== Asn-Pro-Lys ==

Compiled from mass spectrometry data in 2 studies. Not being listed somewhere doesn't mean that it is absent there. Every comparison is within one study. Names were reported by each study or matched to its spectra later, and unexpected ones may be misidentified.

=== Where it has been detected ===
- jejunum lumen (Homo sapiens) | 1 study
- cecal contents (Mus musculus) | 1 study
- cecal contents (Mus musculus with Eggerthella lenta) | 1 study
- large intestine contents (Mus musculus) | 1 study
- large intestine contents (Mus musculus with Eggerthella lenta) | 1 study
- small intestine contents (Mus musculus) | 1 study
- small intestine contents (Mus musculus with Eggerthella lenta) | 1 study